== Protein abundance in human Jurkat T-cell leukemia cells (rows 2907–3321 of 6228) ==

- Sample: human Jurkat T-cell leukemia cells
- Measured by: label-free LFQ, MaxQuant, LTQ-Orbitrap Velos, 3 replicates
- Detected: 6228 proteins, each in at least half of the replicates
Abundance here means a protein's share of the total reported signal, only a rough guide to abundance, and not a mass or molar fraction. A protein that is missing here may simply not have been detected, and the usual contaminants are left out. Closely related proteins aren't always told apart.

- ARFIP2 Arfaptin-2  46 ppm
- SEC24C Protein transport protein Sec24C  46 ppm
- CYB5A Cytochrome b5  46 ppm
- CARMIL2 Capping protein, Arp2/3 and myosin-I linker protein 2  46 ppm
- DGUOK Deoxyguanosine kinase, mitochondrial  46 ppm
- MED24 Mediator of RNA polymerase II transcription subunit 24  46 ppm
- ADISSP Adipose-secreted signaling protein  46 ppm
- CWF19L2 CWF19-like protein 2  46 ppm
- B4DDJ2 cDNA FLJ59459, highly similar to WW domain-binding protein 2  46 ppm
- GNAI3 Guanine nucleotide-binding protein G(i) subunit alpha-3  46 ppm
- TMA7 Translation machinery-associated protein 7  46 ppm
- RAD54L2 Helicase ARIP4  46 ppm
- NTMT1 N-terminal Xaa-Pro-Lys N-methyltransferase 1  46 ppm
- PPIL2 RING-type E3 ubiquitin-protein ligase PPIL2  46 ppm
- NVL Nuclear valosin-containing protein-like  46 ppm
- Q9NXW1 BJ-HCC-24 tumor antigen  46 ppm
- IFT27 Intraflagellar transport protein 27 homolog  46 ppm
- TDP1 Tyrosyl-DNA phosphodiesterase 1  46 ppm
- HMGCL Hydroxymethylglutaryl-CoA lyase, mitochondrial  46 ppm
- POLR1E DNA-directed RNA polymerase I subunit RPA49  46 ppm
- THOC7 THO complex subunit 7  46 ppm
- KMT2A Histone-lysine N-methyltransferase 2A  46 ppm
- TMF1 TATA element modulatory factor  46 ppm
- UQCR10 Cytochrome b-c1 complex subunit 9  46 ppm
- NAT1 Arylamine N-acetyltransferase 1  46 ppm
- FAM98A Protein FAM98A  46 ppm
- NUDCD3 NudC domain-containing protein 3  46 ppm
- KRAS GTPase KRas  46 ppm
- GRAP GRB2-related adapter protein  46 ppm
- CCDC51 Mitochondrial potassium channel  46 ppm
- LRP1 Prolow-density lipoprotein receptor-related protein 1  46 ppm
- SLTM SAFB-like transcription modulator  46 ppm
- SERGEF Secretion-regulating guanine nucleotide exchange factor  46 ppm
- TXLNG Gamma-taxilin  46 ppm
- CIAPIN1 Anamorsin  46 ppm
- KIF13B Putative uncharacterized protein KIF13B  45 ppm
- ENGASE Cytosolic endo-beta-N-acetylglucosaminidase  45 ppm
- PGM3 Phosphoacetylglucosamine mutase  45 ppm
- RRAS2 Ras-related protein R-Ras2  45 ppm
- RANBP3 Ran-binding protein 3  45 ppm
- ARID1B AT-rich interactive domain-containing protein 1B  45 ppm
- HAX1 HCLS1-associated protein X-1  45 ppm
- ACSS2 Acetyl-coenzyme A synthetase, cytoplasmic  45 ppm
- TM9SF4 Transmembrane 9 superfamily member 4  45 ppm
- SCARB2 Lysosome membrane protein 2  45 ppm
- TM7SF2 Delta(14)-sterol reductase TM7SF2  45 ppm
- SETD1A Histone-lysine N-methyltransferase SETD1A  45 ppm
- UBXN1 UBX domain-containing protein 1  45 ppm
- SH3GL1 Endophilin-A2  45 ppm
- PARVG Gamma-parvin  45 ppm
- SKIC2 Superkiller complex protein 2  45 ppm
- MYO1D Unconventional myosin-Id  45 ppm
- DDX20 Probable ATP-dependent RNA helicase DDX20  45 ppm
- PCF11 Pre-mRNA cleavage complex 2 protein Pcf11  45 ppm
- RPAIN RPA-interacting protein  45 ppm, detected in 2 of 3
- CIP2A Protein CIP2A  45 ppm
- NUMB Protein numb homolog  44 ppm
- NMNAT1 Nicotinamide/nicotinic acid mononucleotide adenylyltransferase 1  44 ppm
- AKAP8 A-kinase anchor protein 8  44 ppm
- FARS2 Phenylalanine--tRNA ligase, mitochondrial  44 ppm
- HBS1L HBS1-like protein  44 ppm
- ZMYM3 Zinc finger MYM-type protein 3  44 ppm
- MPHOSPH8 M-phase phosphoprotein 8  44 ppm
- CHEK1 Serine/threonine-protein kinase Chk1  44 ppm
- POLE DNA polymerase epsilon catalytic subunit A  44 ppm
- MRPL1 Large ribosomal subunit protein uL1m  44 ppm
- DNAJC17 DnaJ homolog subfamily C member 17  44 ppm
- CHMP5 Charged multivesicular body protein 5  44 ppm
- THBS1 Thrombospondin-1  44 ppm
- NMI N-myc-interactor  44 ppm
- THAP12 52 kDa repressor of the inhibitor of the protein kinase  44 ppm
- SENP3 Sentrin-specific protease 3  44 ppm
- RAB24 Ras-related protein Rab-24  44 ppm
- ACAD10 Acyl-CoA dehydrogenase family member 10  44 ppm
- TRIP12 E3 ubiquitin-protein ligase TRIP12  44 ppm
- DAPK3 Death-associated protein kinase 3  44 ppm
- ATP1A3 Sodium/potassium-transporting ATPase subunit alpha-3  44 ppm
- NCSTN Nicastrin  44 ppm
- MRPL47 Large ribosomal subunit protein uL29m  44 ppm
- TBL2 Transducin beta-like protein 2  44 ppm
- RMND5A E3 ubiquitin-protein transferase RMND5A  44 ppm
- UNC45A Protein unc-45 homolog A  44 ppm
- URI1 Unconventional prefoldin RPB5 interactor 1  44 ppm
- DDX51 ATP-dependent RNA helicase DDX51  44 ppm
- DMXL2 DmX-like protein 2  44 ppm
- CCNB1 G2/mitotic-specific cyclin-B1  43 ppm
- CRAT Carnitine O-acetyltransferase  43 ppm
- COPS7B COP9 signalosome complex subunit 7b  43 ppm
- RAB3GAP1 Rab3 GTPase-activating protein catalytic subunit  43 ppm
- MYD88 Myeloid differentiation primary response protein MyD88  43 ppm
- MTMR12 Myotubularin-related protein 12  43 ppm
- PFDN1 Prefoldin subunit 1  43 ppm
- MRPS7 Small ribosomal subunit protein uS7m  43 ppm
- USP3 Ubiquitin carboxyl-terminal hydrolase 3  43 ppm
- STAMBP STAM-binding protein  43 ppm
- ZMYM4 Zinc finger MYM-type protein 4  43 ppm
- JAM3 Junctional adhesion molecule C  43 ppm
- CDV3 Protein CDV3 homolog  43 ppm
- ANKMY2 Ankyrin repeat and MYND domain-containing protein 2  43 ppm
- DCUN1D5 DCN1-like protein 5  43 ppm
- AACS Acetoacetyl-CoA synthetase  43 ppm
- NCKAP1 Nck-associated protein 1  43 ppm
- CD7 T-cell antigen CD7  43 ppm
- SLC27A4 Long-chain fatty acid transport protein 4  43 ppm
- FSD1 Fibronectin type III and SPRY domain-containing protein 1  43 ppm
- CYB5R4 Cytochrome b5 reductase 4  43 ppm
- MTR Methionine synthase  43 ppm
- BPNT2 Golgi-resident adenosine 3',5'-bisphosphate 3'-phosphatase  43 ppm
- PHF3 PHD finger protein 3  43 ppm
- CDC37L1 Hsp90 co-chaperone Cdc37-like 1  43 ppm
- IRAK4 Interleukin-1 receptor-associated kinase 4  43 ppm
- DNMBP Dynamin-binding protein  43 ppm
- GNS N-acetylglucosamine-6-sulfatase  43 ppm
- TIMM9 Mitochondrial import inner membrane translocase subunit Tim9  43 ppm
- RNF126 E3 ubiquitin-protein ligase RNF126  43 ppm
- MRPS15 Small ribosomal subunit protein uS15m  43 ppm
- MADD MAP kinase-activating death domain protein  43 ppm
- COLGALT1 Procollagen galactosyltransferase 1  43 ppm
- PHAX Phosphorylated adapter RNA export protein  43 ppm
- HECTD4 Probable E3 ubiquitin-protein ligase HECTD4  43 ppm
- UBE2H Ubiquitin-conjugating enzyme E2 H  43 ppm
- SEC11C Signal peptidase complex catalytic subunit SEC11C  42 ppm
- PURB Transcriptional regulator protein Pur-beta  42 ppm
- ALCAM CD166 antigen  42 ppm
- HSDL1 Inactive hydroxysteroid dehydrogenase-like protein 1  42 ppm
- TMX2 Thioredoxin-related transmembrane protein 2  42 ppm
- PUM3 Pumilio homolog 3  42 ppm
- SHCBP1 SHC SH2 domain-binding protein 1  42 ppm
- CHP1 Calcineurin B homologous protein 1  42 ppm
- CHMP7 Charged multivesicular body protein 7  42 ppm
- SMC6 Structural maintenance of chromosomes protein 6  42 ppm
- TAOK3 Serine/threonine-protein kinase TAO3  42 ppm
- FBXL12 F-box/LRR-repeat protein 12  42 ppm
- TRABD TraB domain-containing protein  42 ppm
- ZNF622 Cytoplasmic 60S subunit biogenesis factor ZNF622  42 ppm
- SELENOF Selenoprotein F  42 ppm
- ANKHD1 Ankyrin repeat and KH domain-containing protein 1  42 ppm
- GEMIN4 Gem (Nuclear organelle) associated protein 4  42 ppm
- PCNX3 Pecanex-like protein 3  42 ppm, detected in 2 of 3
- SLC16A1 Monocarboxylate transporter 1  42 ppm
- MRPS18B Small ribosomal subunit protein mS40  42 ppm
- DNTT DNA nucleotidylexotransferase  42 ppm
- AURKA Aurora kinase A  42 ppm
- CC2D1B Coiled-coil and C2 domain-containing protein 1B  42 ppm
- PATL1 Protein PAT1 homolog 1  41 ppm
- KCTD12 BTB/POZ domain-containing protein KCTD12  41 ppm
- AK6 Adenylate kinase isoenzyme 6  41 ppm
- CTSA Lysosomal protective protein  41 ppm
- CRELD2 Protein disulfide isomerase CRELD2  41 ppm
- PEA15 Astrocytic phosphoprotein PEA-15  41 ppm
- PARP9 Protein mono-ADP-ribosyltransferase PARP9  41 ppm
- RBM15 RNA-binding protein 15  41 ppm
- ASPHD2 Aspartate beta-hydroxylase domain-containing protein 2  41 ppm, detected in 2 of 3
- COMMD10 COMM domain-containing protein 10  41 ppm
- EPM2AIP1 EPM2A-interacting protein 1  41 ppm
- MVK Mevalonate kinase  41 ppm
- RAB33B Ras-related protein Rab-33B  41 ppm
- QNG1 Queuosine 5'-phosphate N-glycosylase/hydrolase  41 ppm
- TUT7 Terminal uridylyltransferase 7  41 ppm
- BIRC6 Dual E2 ubiquitin-conjugating enzyme/E3 ubiquitin-protein ligase BIRC6  41 ppm
- TAF4 Transcription initiation factor TFIID subunit 4  41 ppm, detected in 2 of 3
- POLDIP3 Polymerase delta-interacting protein 3  41 ppm
- NCAPG2 Condensin-2 complex subunit G2  41 ppm
- OGA Protein O-GlcNAcase  41 ppm
- KIF14 Kinesin-like protein KIF14  41 ppm
- GAS2 Growth arrest-specific protein 2  41 ppm
- MED1 Mediator of RNA polymerase II transcription subunit 1  41 ppm
- CLTA Clathrin light chain A  41 ppm
- DDAH1 N(G),N(G)-dimethylarginine dimethylaminohydrolase 1  41 ppm
- DIABLO Diablo IAP-binding mitochondrial protein  41 ppm
- LONP2 Lon protease homolog 2, peroxisomal  41 ppm
- PSMD9 26S proteasome non-ATPase regulatory subunit 9  41 ppm
- CD48 CD48 antigen  41 ppm
- TRMT2A tRNA (uracil-5-)-methyltransferase homolog A  41 ppm
- TAF15 TATA-binding protein-associated factor 2N  41 ppm
- ADRM1 Proteasomal ubiquitin receptor ADRM1  41 ppm
- MRPL3 Large ribosomal subunit protein uL3m  41 ppm
- HDAC8 Histone deacetylase 8  41 ppm
- CCDC97 Coiled-coil domain-containing protein 97  40 ppm
- RAB2B Ras-related protein Rab-2B  40 ppm
- WDR74 WD repeat-containing protein 74  40 ppm
- YME1L1 ATP-dependent zinc metalloprotease YME1L1  40 ppm
- POLR2G DNA-directed RNA polymerase II subunit RPB7  40 ppm
- MND1 Meiotic nuclear division protein 1 homolog  40 ppm
- CDK17 Cyclin-dependent kinase 17  40 ppm
- ARPC5L Actin-related protein 2/3 complex subunit 5-like protein  40 ppm
- SEC61A1 Protein transport protein Sec61 subunit alpha isoform 1  40 ppm
- ALG5 Dolichyl-phosphate beta-glucosyltransferase  40 ppm
- FOCAD Focadhesin  40 ppm
- SCML2 Sex comb on midleg-like protein 2  40 ppm
- TAB1 TGF-beta-activated kinase 1 and MAP3K7-binding protein 1  40 ppm
- BRD2 Bromodomain-containing protein 2  40 ppm
- RALGAPB Ral GTPase-activating protein subunit beta  40 ppm
- PSMF1 Proteasome inhibitor PI31 subunit  40 ppm
- DUS3L tRNA-dihydrouridine(47) synthase [NAD(P)(+)]-like  40 ppm
- MME Neprilysin  40 ppm
- TIMM13 Mitochondrial import inner membrane translocase subunit Tim13  40 ppm
- VPS33A Vacuolar protein sorting-associated protein 33A  40 ppm
- RAB8B Ras-related protein Rab-8B  40 ppm
- BROX BRO1 domain-containing protein BROX  40 ppm
- SPRYD4 SPRY domain-containing protein 4  40 ppm
- MYCBP2 E3 ubiquitin-protein ligase MYCBP2  40 ppm
- BCR Breakpoint cluster region protein  40 ppm
- CASP10 Caspase-10  40 ppm
- MAP4K5 Mitogen-activated protein kinase kinase kinase kinase 5  40 ppm
- TBC1D1 TBC1 domain family member 1  40 ppm
- ELP4 Elongator complex protein 4  39 ppm
- RNF123 E3 ubiquitin-protein ligase RNF123  39 ppm
- ACAD8 Isobutyryl-CoA dehydrogenase, mitochondrial  39 ppm
- SLC4A7 Sodium bicarbonate cotransporter 3  39 ppm
- UBL5 Ubiquitin-like protein 5  39 ppm
- SAR1B Small COPII coat GTPase SAR1B  39 ppm
- CFAP36 Cilia- and flagella-associated protein 36  39 ppm
- ACTR10 Actin-related protein 10  39 ppm
- MBLAC2 Acyl-coenzyme A thioesterase MBLAC2  39 ppm
- C9orf78 Splicing factor C9orf78  39 ppm
- SLC1A4 Neutral amino acid transporter A  39 ppm
- SCFD2 Sec1 family domain-containing protein 2  39 ppm
- SHPRH E3 ubiquitin-protein ligase SHPRH  39 ppm
- MAN2A1 Alpha-mannosidase 2  39 ppm
- ABCA2 ATP-binding cassette sub-family A member 2  39 ppm, detected in 2 of 3
- KIN DNA/RNA-binding protein KIN17  39 ppm
- DCTPP1 dCTP pyrophosphatase 1  39 ppm
- PRORP Mitochondrial ribonuclease P catalytic subunit  39 ppm
- SLC12A7 Solute carrier family 12 member 7  39 ppm
- INTS13 Integrator complex subunit 13  39 ppm
- FUCA1 Tissue alpha-L-fucosidase  39 ppm
- RICTOR Rapamycin-insensitive companion of mTOR  39 ppm
- TRIM24 Transcription intermediary factor 1-alpha  39 ppm
- AHCTF1 Protein ELYS  39 ppm
- EXOC6B Exocyst complex component 6B  39 ppm
- DICER1 Endoribonuclease Dicer  39 ppm
- MAP1LC3B2/MAP1LC3B Microtubule-associated protein 1 light chain 3 beta 2  39 ppm
- PLXNA1 Plexin-A1  39 ppm
- CTTN Src substrate cortactin  39 ppm
- PANK4 4'-phosphopantetheine phosphatase  39 ppm
- GON7 EKC/KEOPS complex subunit GON7  39 ppm
- STK3 Serine/threonine-protein kinase 3  39 ppm
- C7orf28A UPF0550 protein C7orf28  39 ppm
- GOLPH3L Golgi phosphoprotein 3-like  39 ppm
- SEC24A Protein transport protein Sec24A  39 ppm
- COA7 Cytochrome c oxidase assembly factor 7  39 ppm
- IFIT5 Interferon-induced protein with tetratricopeptide repeats 5  39 ppm
- TGFBRAP1 Transforming growth factor-beta receptor-associated protein 1  39 ppm
- STAMBPL1 AMSH-like protease  39 ppm
- SPIN1 Spindlin-1  39 ppm
- FASTKD2 FAST kinase domain-containing protein 2, mitochondrial  39 ppm
- SNX8 Sorting nexin-8  38 ppm
- VPS50 Syndetin  38 ppm
- RABGGTB Geranylgeranyl transferase type-2 subunit beta  38 ppm
- BICD2 Protein bicaudal D homolog 2  38 ppm
- CTDSPL2 CTD small phosphatase-like protein 2  38 ppm
- TTC19 Tetratricopeptide repeat protein 19, mitochondrial  38 ppm
- TEX10 Testis-expressed protein 10  38 ppm
- KIF3A Kinesin-like protein KIF3A  38 ppm
- CEP41 Centrosomal protein of 41 kDa  38 ppm
- GMPR2 GMP reductase 2  38 ppm
- HDAC3 Histone deacetylase 3  38 ppm
- METTL1 tRNA (guanine-N(7)-)-methyltransferase  38 ppm
- STAM2 Signal transducing adapter molecule 2  38 ppm
- MED12 Mediator of RNA polymerase II transcription subunit 12  38 ppm
- EPDR1 Mammalian ependymin-related protein 1  38 ppm
- POLDIP2 Polymerase delta-interacting protein 2  38 ppm
- CMPK2 UMP-CMP kinase 2, mitochondrial  38 ppm
- OSGEP tRNA N6-adenosine threonylcarbamoyltransferase  38 ppm
- ADA2 Adenosine deaminase 2  38 ppm
- GINS3 DNA replication complex GINS protein PSF3  38 ppm
- ABCB7 Iron-sulfur clusters transporter ABCB7, mitochondrial  38 ppm
- MRPS31 Small ribosomal subunit protein mS31  38 ppm
- SYF2 Pre-mRNA-splicing factor SYF2  38 ppm
- SLC7A5 Large neutral amino acids transporter small subunit 1  38 ppm
- ARHGAP5 Rho GTPase-activating protein 5  38 ppm
- HARS2 Histidine--tRNA ligase, mitochondrial  38 ppm
- MIA2 Melanoma inhibitory activity protein 2  38 ppm
- VPS51 Vacuolar protein sorting-associated protein 51 homolog  38 ppm
- TM9SF1 Transmembrane 9 superfamily member 1  37 ppm
- AVL9 Late secretory pathway protein AVL9 homolog  37 ppm
- NDUFV2 NADH dehydrogenase [ubiquinone] flavoprotein 2, mitochondrial  37 ppm
- ARL2 ADP-ribosylation factor-like protein 2  37 ppm
- PEX5 Peroxisomal targeting signal 1 receptor  37 ppm
- PIK3R1 Phosphatidylinositol 3-kinase regulatory subunit alpha  37 ppm
- LPCAT3 Lysophospholipid acyltransferase 5  37 ppm
- RAMAC RNA guanine-N7 methyltransferase activating subunit  37 ppm
- EPC1 Enhancer of polycomb homolog 1  37 ppm
- FOXK1 Forkhead box protein K1  37 ppm
- KATNA1 Katanin p60 ATPase-containing subunit A1  37 ppm
- MRPS2 Small ribosomal subunit protein uS2m  37 ppm
- HSBP1 Heat shock factor-binding protein 1  37 ppm
- PALM2AKAP2 PALM2-AKAP2 fusion protein  37 ppm
- MTMR14 Phosphatidylinositol-3,5-bisphosphate 3-phosphatase MTMR14  37 ppm
- TRMT6 tRNA (adenine(58)-N(1))-methyltransferase non-catalytic subunit TRM6  37 ppm
- NMD3 60S ribosomal export protein NMD3  37 ppm
- EXOSC7 Exosome complex component RRP42  37 ppm
- FNDC3A Fibronectin type-III domain-containing protein 3A  37 ppm
- RELA Transcription factor p65  37 ppm
- INTS14 Integrator complex subunit 14  37 ppm
- SKA3 Spindle and kinetochore-associated protein 3  37 ppm
- DDX59 Probable ATP-dependent RNA helicase DDX59  37 ppm
- NCBP3 Nuclear cap-binding protein subunit 3  37 ppm
- ATP6V1G1 V-type proton ATPase subunit G 1  37 ppm
- LLGL1 Lethal(2) giant larvae protein homolog 1  37 ppm
- TVP23C Golgi apparatus membrane protein TVP23 homolog C  37 ppm, detected in 2 of 3
- SYNE1 Nesprin-1  37 ppm
- MMAB Corrinoid adenosyltransferase MMAB  37 ppm
- ANAPC2 Anaphase-promoting complex subunit 2  37 ppm
- BIN1 Myc box-dependent-interacting protein 1  37 ppm
- DDX52 Probable ATP-dependent RNA helicase DDX52  37 ppm
- FLI1 Friend leukemia integration 1 transcription factor  37 ppm, detected in 2 of 3
- DUSP3 Dual specificity protein phosphatase 3  37 ppm
- INTS10 Integrator complex subunit 10  37 ppm
- ABR Active breakpoint cluster region-related protein  37 ppm
- ARHGAP35 Rho GTPase-activating protein 35  36 ppm
- TRAPPC9 Trafficking protein particle complex subunit 9  36 ppm
- PPFIA1 Liprin-alpha-1  36 ppm
- SNAPIN SNARE-associated protein Snapin  36 ppm
- MTF2 Metal-response element-binding transcription factor 2  36 ppm
- GATD1 Glutamine amidotransferase-like class 1 domain-containing protein 1  36 ppm
- UBAC1 Ubiquitin-associated domain-containing protein 1  36 ppm
- VAMP7 Vesicle-associated membrane protein 7  36 ppm
- RRP1 Ribosomal RNA processing protein 1 homolog A  36 ppm
- REPS1 RalBP1-associated Eps domain-containing protein 1  36 ppm
- CNBP CCHC-type zinc finger nucleic acid binding protein  36 ppm
- NOP10 H/ACA ribonucleoprotein complex subunit 3  36 ppm
- HLA-E HLA class I histocompatibility antigen, alpha chain E  36 ppm
- LAMTOR2 Ragulator complex protein LAMTOR2  36 ppm
- RWDD4 RWD domain-containing protein 4  36 ppm
- GPN1 GPN-loop GTPase 1  36 ppm
- PTRHD1 Putative peptidyl-tRNA hydrolase PTRHD1  36 ppm
- PARG Poly(ADP-ribose) glycohydrolase  36 ppm
- AP3M1 AP-3 complex subunit mu-1  36 ppm
- NDUFS6 NADH dehydrogenase [ubiquinone] iron-sulfur protein 6, mitochondrial  36 ppm
- PEPD Xaa-Pro dipeptidase  36 ppm
- CAMK2D Calcium/calmodulin-dependent protein kinase type II subunit delta  36 ppm
- MFN1 Mitofusin-1  36 ppm
- HIRA Protein HIRA  36 ppm
- SUGP1 SURP and G-patch domain-containing protein 1  36 ppm
- C11orf68 UPF0696 protein C11orf68  36 ppm
- TAP2 Antigen peptide transporter 2  36 ppm
- HAUS7 HAUS augmin-like complex subunit 7  36 ppm
- MAP2K4 Dual specificity mitogen-activated protein kinase kinase 4  36 ppm
- LPP Lipoma-preferred partner  36 ppm
- NOP16 Nucleolar protein 16  36 ppm
- GNB2 Guanine nucleotide-binding protein G(I)/G(S)/G(T) subunit beta-2  36 ppm
- SEC61G Protein transport protein Sec61 subunit gamma  36 ppm
- FN3KRP Ketosamine-3-kinase  36 ppm
- PNO1 RNA-binding protein PNO1  36 ppm
- MRPS24 Small ribosomal subunit protein uS3m  36 ppm
- RAP1A Ras-related protein Rap-1A  36 ppm
- MYADM Myeloid-associated differentiation marker  36 ppm
- COG1 Conserved oligomeric Golgi complex subunit 1  36 ppm
- ATP6V1D V-type proton ATPase subunit D  36 ppm
- METTL17 Ribosome assembly protein METTL17, mitochondrial  36 ppm
- GDAP2 Ganglioside-induced differentiation-associated protein 2  36 ppm
- TRAPPC12 Trafficking protein particle complex subunit 12  35 ppm
- TRMT1 tRNA (guanine(26)-N(2))-dimethyltransferase  35 ppm
- GRAMD4 GRAM domain-containing protein 4  35 ppm
- RNF214 RING finger protein 214  35 ppm
- PSD4 PH and SEC7 domain-containing protein 4  35 ppm
- RBMX2 RNA-binding motif protein, X-linked 2  35 ppm
- ASRGL1 Isoaspartyl peptidase/L-asparaginase  35 ppm
- VPS8 Vacuolar protein sorting-associated protein 8 homolog  35 ppm
- CCDC22 Coiled-coil domain-containing protein 22  35 ppm
- M6PR Cation-dependent mannose-6-phosphate receptor  35 ppm
- MCRIP1 Mapk-regulated corepressor-interacting protein 1  35 ppm
- SQLE Squalene monooxygenase  35 ppm
- ELMO2 Engulfment and cell motility protein 2  35 ppm
- ARHGEF10 Rho guanine nucleotide exchange factor 10  35 ppm
- TIGAR Fructose-2,6-bisphosphatase TIGAR  35 ppm
- ARMC6 Armadillo repeat-containing protein 6  35 ppm
- TMEM11 Transmembrane protein 11, mitochondrial  35 ppm
- NCOR2 Nuclear receptor corepressor 2  35 ppm
- QRSL1 Glutamyl-tRNA(Gln) amidotransferase subunit A, mitochondrial  35 ppm
- CORO2A Coronin-2A  35 ppm
- XPO4 Exportin-4  35 ppm
- PARP2 Poly [ADP-ribose] polymerase 2  35 ppm
- REL Proto-oncogene c-Rel  35 ppm
- FRG1 Protein FRG1  35 ppm
- POLR3C DNA-directed RNA polymerase III subunit RPC3  35 ppm
- MOSPD2 Motile sperm domain-containing protein 2  35 ppm
- MRPL37 Large ribosomal subunit protein mL37  35 ppm
- MLYCD Malonyl-CoA decarboxylase, mitochondrial  35 ppm
- INTS9 Integrator complex subunit 9  35 ppm
- STARD3 StAR-related lipid transfer protein 3  35 ppm, detected in 2 of 3
- HSPBP1 Hsp70-binding protein 1  35 ppm
- REEP3 Receptor expression-enhancing protein 3  35 ppm
- ZNF346 Zinc finger protein 346  35 ppm
- GSDMD Gasdermin-D  35 ppm
- ABI2 Abl interactor 2  35 ppm
- HIP1R Huntingtin-interacting protein 1-related protein  35 ppm
- ARPP21 cAMP-regulated phosphoprotein 21  35 ppm, detected in 2 of 3
- TBC1D9B TBC1 domain family member 9B  35 ppm
- MRPS33 Small ribosomal subunit protein mS33  35 ppm
- CRIP1 Cysteine-rich protein 1  35 ppm
- ALDH2 Aldehyde dehydrogenase, mitochondrial  35 ppm
- PBK Lymphokine-activated killer T-cell-originated protein kinase  35 ppm
- HERC4 Probable E3 ubiquitin-protein ligase HERC4  35 ppm
- ATG5 Autophagy protein 5  35 ppm
- TSPAN14 Tetraspanin-14  35 ppm
- MTMR1 Phosphatidylinositol-3-phosphate phosphatase MTMR1  35 ppm
- LAMTOR3 Ragulator complex protein LAMTOR3  35 ppm
- NDUFA4L2 NADH dehydrogenase [ubiquinone] 1 alpha subcomplex subunit 4-like 2  35 ppm, detected in 2 of 3
- GALNT7 N-acetylgalactosaminyltransferase 7  35 ppm
- TELO2 Telomere length regulation protein TEL2 homolog  35 ppm
- LENG8 Leukocyte receptor cluster member 8  34 ppm
- ARB2A Cotranscriptional regulator ARB2A  34 ppm
- BCS1L Mitochondrial chaperone BCS1  34 ppm
- MRPS14 Small ribosomal subunit protein uS14m  34 ppm
- DHX38 Pre-mRNA-splicing factor ATP-dependent RNA helicase PRP16  34 ppm
- VPS52 Vacuolar protein sorting-associated protein 52 homolog  34 ppm
- NSRP1 Nuclear speckle splicing regulatory protein 1  34 ppm
- NDUFS5 NADH dehydrogenase [ubiquinone] iron-sulfur protein 5  34 ppm
- NUDT11 Diphosphoinositol polyphosphate phosphohydrolase 3-beta  34 ppm
- SLC33A1 Acetyl-coenzyme A transporter 1  34 ppm
- SDF4 45 kDa calcium-binding protein  34 ppm
- TOP3A DNA topoisomerase 3-alpha  34 ppm